Title: BT_4744 Putative multiple inositol polyphosphate histidine phosphatase 1, Bacteroides thetaiotaomicron

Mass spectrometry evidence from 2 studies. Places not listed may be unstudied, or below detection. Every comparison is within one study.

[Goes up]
* glucose-6-phosphate dehydrogenase (BT1221) deletion vs wild type — outer membrane vesicles from cultures of Bacteroides thetaiotaomicron VPI-5482 — quantified only in G6PDH deletion (n=5)
* BT1221 (G6PDH) deletion vs wild type — whole cells of Bacteroides thetaiotaomicron VPI-5482 — quantified only in ΔG6PDH (n=6)
* rokA (glucokinase) deletion vs wild type — whole cells of Bacteroides thetaiotaomicron VPI-5482 — quantified only in Δglk (n=5)

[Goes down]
* ppGpp0 in rokA deletion vs rokA deletion alone — whole cells of Bacteroides thetaiotaomicron VPI-5482 — 1.6-fold (n=5)